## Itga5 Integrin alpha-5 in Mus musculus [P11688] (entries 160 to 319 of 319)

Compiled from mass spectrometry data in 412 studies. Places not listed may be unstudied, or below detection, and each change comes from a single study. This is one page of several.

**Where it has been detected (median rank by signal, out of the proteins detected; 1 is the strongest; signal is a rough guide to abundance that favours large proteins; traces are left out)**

pancreatic epithelial cells — no. 3400 of 5400 (1 study)
adipose tissue — no. 3800 of 6500 (1 study)
dorsal root ganglion — no. 4500 of 8800 (2 studies, 3800 to 5200)
BMA3.1A7 cells — no. 3700 of 5500 (1 study)
microglia — no. 4100 of 6700 (4 studies, 1300 to 5700)
cortex — no. 4100 of 6700 (1 study)
pelvis — no. 4000 of 6100 (1 study)
muscle stem cells — no. 3900 of 5900 (2 studies, 3200 to 4600)
pancreatic cancer cells — no. 4300 of 7100 (1 study)
γδT17 cells — no. 4000 of 6100 (1 study)
CGR8 cells — no. 4100 of 6000 (1 study)
hippocampus — no. 4500 of 7200 (2 studies, 4000 to 5100)
MH22a cells — no. 4300 of 6300 (1 study)
brain — no. 5200 of 8800 (2 studies, 4300 to 6000)
cerebral cortex — no. 5300 of 8600 (1 study)
pancreas — no. 5000 of 7400 (2 studies, 4600 to 5300)
thymus — no. 5400 of 7900 (2 studies, 5400 to 5500)
blood progenitor cells — no. 5700 of 8300 (1 study)
striatum — no. 5900 of 8800 (1 study)
testis — no. 6300 of 9600 (2 studies, 5600 to 7100)

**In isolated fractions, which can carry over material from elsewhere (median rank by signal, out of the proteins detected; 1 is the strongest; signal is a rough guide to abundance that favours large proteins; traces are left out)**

M1 myeloid leukemia cells, cell surface — no. 27 of 800 (1 study)
embryonic stem cells, cell surface — no. 40 of 1000 (1 study)
E0771 LM2 cells, plasma membrane — no. 86 of 3300 (1 study)
dermal microvascular endothelial cells, extracellular vesicles — no. 94 of 3300 (1 study)
embryonic fibroblasts, membranes — no. 120 of 3700 (1 study)
urinary bladder, integral membranes — no. 110 of 1800 (1 study)
MH-S cells, extracellular vesicles — no. 190 of 4300 (1 study)
small intestinal epithelial cells, membranes — no. 300 of 6400 (1 study)
pancreatic cancer cells, cell surface — no. 100 of 590 (1 study)
embryonic fibroblasts, cell surface — no. 140 of 970 (2 studies, 31 to 250)
HCA1 hepatocellular carcinoma cells, extracellular vesicles — no. 110 of 560 (1 study)
COPI vesicles — no. 110 of 560 (1 study)
bone marrow-derived macrophages, phagosomes — no. 230 of 2100 (1 study)
C2C12 cells, extracellular vesicles — no. 120 of 540 (1 study)
brain endothelial cells, extracellular vesicles — no. 390 of 4900 (1 study)
4T1 cells, microvesicles — no. 120 of 460 (1 study)
primary myoblasts, cytoplasm — no. 360 of 3800 (1 study)
B16-F1R2 cells, extracellular vesicles — no. 250 of 1500 (1 study)
B16-F10 cells, extracellular vesicles — no. 250 of 1400 (2 studies, 210 to 290)
RAW264.7 osteoclast-like cells, extracellular vesicles — no. 180 of 610 (1 study)
placenta, extracellular vesicles — no. 260 of 1200 (1 study)
hepatic stellate cells, membranes — no. 480 of 3900 (1 study)
K7M2 cells, extracellular vesicles — no. 210 of 700 (1 study)
adipocytes, extracellular vesicles — no. 420 of 1800 (1 study)
B16-F1 cells, extracellular vesicles — no. 380 of 1500 (1 study)
MC3T3-E1 cells, matrix vesicles — no. 410 of 1600 (1 study)
dental epithelium, nucleus — no. 480 of 2000 (1 study)
brown adipocytes, mitochondria — no. 620 of 3200 (1 study)
lung, extracellular vesicles — no. 600 of 2600 (1 study)
tail tendon, soluble fraction — no. 600 of 2600 (1 study)
bone marrow, membranes — no. 1200 of 8500 (1 study)
C2C12 cells, cytoplasm — no. 1300 of 6900 (1 study)
small intestinal epithelial cells, cytosol — no. 1100 of 4900 (1 study)
mesothelial cells, membranes — no. 1200 of 6000 (1 study)
heart, membranes — no. 1300 of 4900 (1 study)

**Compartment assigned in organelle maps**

plasma membrane — cortical neurons, primary neurons, kidney, liver, E14TG2a cells

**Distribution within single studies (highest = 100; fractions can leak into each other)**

glomerular endothelial cells 100, mesangial cells 18
intestinal smooth muscle 100, intestinal crypt (Paneth cell-enriched) 10, intestinal villus 5
blastocyst 100
cultured microglia 100, BV-2 cells 34, microglia 1
liver 100, kidney 36, brain 28
stomach 100, large intestine 78, small intestine 46, liver 39, down to brain 8
paw skin 100, sciatic nerve 57, dorsal root ganglion 31
fractions of neural stem cells: nucleus 100, whole 46, cytosol 38
fractions of 4T1 cells: small extracellular vesicles 100, 2800 g pellet 59, motile vesicles 53, large extracellular vesicles 49, down to blebbisomes 31

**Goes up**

conditioned medium of lethally irradiated mouse 3T3-J2 fibroblast feeder cells; low-quality vs standard-quality feeder layer, medium at 16 h: 2.1× (n=3)
whole aorta of Srf-floxed mice treated with tamoxifen; angiotensin II infusion vs no angiotensin II, in control mice: 1.8× (n=6)
cytoplasmic fraction of bone marrow cells from INR leukemic mice co-cultured with bone marrow endothelial cells; Compound 27 Elovl1 inhibitor (5 days) vs vehicle: 2.2× (n=3)
bone marrow-derived macrophages from C57BL/6 mice differentiated in culture with M-CSF; PGN4.9 nanoadjuvant vs no nanoadjuvant, in IL-4-polarised macrophages: 2.8× (n=3)
interscapular brown adipose tissue of mice; high-fat diet vs normal chow diet: 1.6× (n=4)
primary CD4+ T cells from mice transduced with a Foxk1 vector vs primary CD4+ T cells from mice transduced with an empty vector; FOXK1 overexpression vs empty vector, both activated with CD3/CD28 for 24 h: 1.5× (n=4)
mouse CD8 T cells activated and expanded in culture for 8 days; Dot1l knockout vs wild type: 2.5× (n=4)
distal colon of mice; treated vs untreated: 1.6× (n=8)
mouse embryonic fibroblasts and early iPSC colonies during reprogramming with Yamanaka factors; CYLD-deficient vs wild-type, day 3 of reprogramming: 2.1× (n=3)
mouse E14Tg2a embryonic stem cells; serum/LIF steady state vs 2iL ground state: quantified only in SL steady state (n=3)
mouse E14Tg2a embryonic stem cells; 2iL to serum/LIF for 1 day vs 2iL: quantified only in SL day 1 (n=3)
epididymal visceral white adipose tissue of mice; 8 weeks high-fat diet vs 8 weeks regular chow: 6.2× (n=5)
epididymal visceral white adipose tissue of mice; 4 weeks high-fat diet then 4 weeks chow vs 8 weeks regular chow: 3.8× (n=5)
hearts of 26-day-old Bud23 fl/fl mice; Bud23 knockout (Mck-Cre) vs Cre-negative littermate control: 1.5× (n=3)
heart tissue of mice; Barth syndrome model vs wild type, both given solvent: 6.8× (n=3)
hearts of mice; AAV wild-type Rbm20 vs PBS, in wild-type mice: 1.6× (n=4)
mouse Hepa1-6 hepatoma cells; 6-AN/Cys@ZIF-8 (24 h) vs untreated: 1.6× (n=4)
paraffin-embedded ileum of female C57BL/6 mice; Schistosoma mansoni infection (7 weeks) vs uninfected: 7.2× (n=3)
immortalized adult-derived mouse microglial (IMG) cells; LPS (24 h) vs untreated, in wild type cells: 2.1× (n=3)
immortalized adult-derived mouse microglial (IMG) cells; LPS (24 h) vs untreated, in Kdm5b knockout cells: 1.7× (n=3)
immortalised bone marrow-derived macrophages (iBMDM) from mice, control sgRNA; LPS (6 h) vs untreated: 1.6× (n=4)
immortalised bone marrow-derived macrophages (iBMDM) from mice, control sgRNA; LPS (12 h) vs untreated: 1.8× (n=4)
immortalized mouse macrophages (wild type); LPS (6 h) vs untreated: 2.6× (n=3)
immortalized mouse macrophages (wild type); LPS (24 h) vs untreated: 2.5× (n=3)
immortalized mouse macrophages with CRISPR MARCKS knockout; LPS (6 h) vs untreated, in MARCKS knockout cells: 1.5× (n=3)
immortalized mouse macrophages with CRISPR MARCKS knockout; LPS (24 h) vs untreated, in MARCKS knockout cells: 1.5× (n=3)
kidney of adult male C57BL/6 mice; sepsis-associated acute kidney injury vs sepsis without kidney injury, both 24 h after LPS: 2× (n=6)
kidney of male mice; ischemia-reperfusion injury vs sham, both on control diet: 2× (n=3)
liver of mice; long-acting glucagon analogue vs vehicle, chow diet: 1.9× (n=4)
lung tissue of mice; bleomycin-induced fibrosis at day 28 vs healthy day 0: 1.5× (n=4)
lung tissue of mice; bleomycin vs saline, in Vcan heterozygous mice: 2.7× (n=3)
mouse macrophages in culture; Neisseria OMVs (50 µg/mL, 24 h) vs PBS: 1.8× (n=3)
macrophages differentiated in culture from mouse Hoxb8 progenitors with M-CSF; LPS (100 ng/ml, 24 h) vs untrained: 2.1× (n=4)
macrophages differentiated in culture from mouse Hoxb8 progenitors with M-CSF; poly(I:C) (10 µg/ml, 24 h) vs untrained: 1.6× (n=4)
matrix vesicles isolated from extracellular matrix of MC3T3-E1 mouse osteoblast cultures; day 21 vs day 7 of osteogenic differentiation: 2× (n=3)
mouse embryonic fibroblast (MEF) cells; osmotic stress (sucrose 450 mosm/L, 24 h) vs control medium, both mock transfected: 1.7× (n=5)
mouse embryonic fibroblast (MEF) cells; osmotic stress (sucrose 450 mosm/L, 24 h) vs control medium, both Bpgm knockdown: 1.6× (n=5)
MutuDC dendritic cell line from mouse; CpG vs mock: 3.5× (n=3)
MutuDC dendritic cell line from mouse; bafilomycin A1 vs mock: 1.7× (n=3)
preosteoclasts derived from mouse bone marrow cells cultured with M-CSF; RANKL vs no RANKL, both with M-CSF and arginine: 1.6× (n=4)
primary myoblasts isolated from mouse gastrocnemius muscle and expanded in culture; ERK inhibitor (24 h) vs DMSO: 1.7× (n=3)
mouse RAW264.7 macrophage cell line; IFN-γ and LPS (24 h) vs untreated: 2.7× (n=3, technical repeats)
phagosomes isolated from RAW264.7 mouse macrophages; IFN-γ activation vs resting: 2.5× (n=3)
RAW264.7-Dox-Cas9 mouse macrophage cells with Cas9 induced by doxycycline; LPS vs untreated, in ROSA control knockout cells: 3.1× (n=3)
right ventricle of mice; Pkp2 conditional knockout vs control: 1.6× (n=5)
right ventricle of adult mice; high-fat diet, L-NAME and chronic hypoxia vs standard chow diet: 1.6× (n=4)
laser-capture microdissected tail tendon bundles of C57BL/6 mouse embryos; embryonic day 14.5 vs embryonic day 12.5: 8.3× (n=3)
testis of six-week-old male C57 mice; NHWD870 (4 mg/kg, 3 weeks) vs untreated: 1.8× (n=3)

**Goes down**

secreted proteins in concentrated culture supernatant of mouse 9091 pancreatic cancer cells; trametinib plus nintedanib (7 days) vs untreated: 3.5× (n=3)
single pre-implantation mouse embryos; L-carnitine vs none, both under mTOR inhibitor for 2 days: 2× (n=5)
brain of C57BL/6J mice; 4 weeks vs 1 week of age: 1.7× (n=9)
CD8 T cells sorted from lymph nodes of P14 TCR-transgenic mice after in vitro peptide stimulation; PD184352 (2 uM) vs no inhibitor, both GP33-stimulated for 24 h: 2.7× (n=3)
EpCAM+ colonic epithelial cells sorted from distal colon of C57BL/6 mice; C. rodentium-attached vs non-attached cells, wild-type infection at 6 dpi: 1.3× (n=3)
cultured dorsal root ganglion explants of adult wild-type mice; oxaliplatin (25 uM, 48 h) vs vehicle: 1.5× (n=4)
mouse embryonic fibroblasts and early iPSC colonies during reprogramming with Yamanaka factors; day 3 vs day 0 of reprogramming, wild-type: 3.2× (n=3)
mouse embryonic fibroblasts and early iPSC colonies during reprogramming with Yamanaka factors; day 3 vs day 0 of reprogramming, CYLD-deficient: 1.8× (n=3)
mouse embryonic stem cells (E14TG2a) differentiated towards epiblast-like cells; 48 h of epiblast-like cell induction vs untreated: 1.6× (n=4)
mouse embryonic stem cells (E14TG2a) differentiated towards epiblast-like cells; 72 h of epiblast-like cell induction vs untreated: 1.7× (n=4)
epiblast-like cells differentiated for 48 h from mouse J1 embryonic stem cells vs naive mouse J1 embryonic stem cells cultured in 2i/LIF; epiblast-like cells (48 h differentiation) vs naive embryonic stem cells, both wild type: 2.2× (n=3)
mouse embryonic stem cell-derived gastruloids; 72 h vs 0 h: 1.9× (n=3)
mouse embryonic stem cell-derived gastruloids; 96 h vs 0 h: 1.6× (n=3)
immortalized adult-derived mouse microglial (IMG) cells; Kdm5b knockout pool vs wild type, both with LPS for 24 h: 1.5× (n=3)
extracellular vesicles from J774 mouse macrophage cultures; Coxiella burnetii infection vs uninfected: 1.7×
cultured mouse keratinocytes co-cultured with dermal fibroblasts; Foxn1 overexpression vs GFP control, both in hypoxia: 1.5×
kidney of C57BL/6J mice; 4 weeks vs 1 week of age: 2.2× (n=10)
mitochondria isolated from liver of adult C3H/HeJ mice; DEN-induced tumor vs nontumor tissue of DEN-treated mice: 1.8× (n=9)
liver of adult male C57BL/6J mice; high-fat diet vs normal chow diet: 1.7× (n=2)
quiescent primary lung fibroblasts from mice, grown to confluence in culture; 450 mOsm/l medium vs 350 mOsm/l control, both at 37 °C: 1.4× (n=2)
allograft tumors of mouse melanoma cells grown in C57BL/6 mice; Ndufs4 knockout vs non-targeting control: 1.9× (n=4)
mouse NIH-3T3 fibroblasts; valinomycin vs vehicle: 2.4× (n=3)
NIH3T3 mouse fibroblast stable clones expressing human Erk1; Erk1 R84H vs wild-type Erk1, day 1: 1.7× (n=3)
primary hepatocytes isolated from liver of adult male C57BL/6NTac mice and 2D-cultured vs liver of adult male C57BL/6NTac mice; 24 h 2D culture of primary hepatocytes vs whole liver: 1.7× (n=8)
mouse RAW264.7 macrophage cell line; IL-4 (48 h) vs untreated: 9.4× (n=3, technical repeats)
spleen of C57BL/6J mice; 4 weeks vs 1 week of age: 1.7× (n=10)

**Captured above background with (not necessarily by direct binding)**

streptavidin pull-downs of biotin-tagged proteins from OT-1 CD8+ T cells on DNA tension probe surfaces presenting pMHC N4; lock-HRP conjugate vs unlinked lock and HRP mixture, on pMHC N4 probes: 3.1× (n=3)
primary hippocampal neurons from wild-type neonatal mice cultured to DIV12, biotinylated by antibody-guided proximity labeling; anti-IgLON5 antibody-induced IgLON5 cluster proximity labeling vs control IgG labeling: 13× (n=4)

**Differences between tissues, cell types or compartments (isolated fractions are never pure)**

extracellular vesicles from mouse 4T1 breast cancer cells; MoVes vs small EVs: 1.6× lower (n=3)
Mus musculus; brain capillary fraction vs whole brain lysate: 12× higher (n=4)
Mus musculus; isolated brain endothelial cells vs full brain tissue: quantified only in Brain endothelial cells (n=4)
Mus musculus; distal vs proximal colon epithelium: 1.9× higher (n=4)
laser-capture microdissected regions of mouse small intestine; crypt region (Paneth cell-enriched) vs smooth muscle: 9.2× lower (n=3)
Mus musculus nuclear extract; kidney vs liver, ZT4: 2.2× lower (n=3)
Mus musculus nuclear extract; kidney vs liver, ZT7: 5.9× lower (n=3)
Mus musculus nuclear extract; kidney vs liver, ZT10: 3.5× lower (n=3)
Mus musculus; liver vs brain: 3.6× higher (n=2)
Mus musculus; lung vs kidney: quantified only in lung (n=3)
Mus musculus; mesangial cells vs endothelial cells: 4× lower (n=5)
mouse neural stem cells; nucleus vs whole cell input: 2.2× higher (n=4)
mouse neural stem cells; nucleus vs cytosol: 2.6× higher (n=4)
Mus musculus; sorted mast cells vs total peritoneal exudate cells: 6× higher (n=6)
Mus musculus; podocytes vs endothelial cells: quantified only in endothelial (n=5)
Mus musculus; epithelial cell-enriched fraction vs whole jejunum tissue: 3.4× lower (n=9)
Mus musculus; somites vs anterior PSM at timepoint 2: 1.6× lower (n=4)
Mus musculus T-cell blasts; TIS vs parental cell lysate: quantified only in CD8 TIS (n=3)
Mus musculus T-cell blasts; exosomes vs parental cell lysate: quantified only in CD8 exosomes (n=3)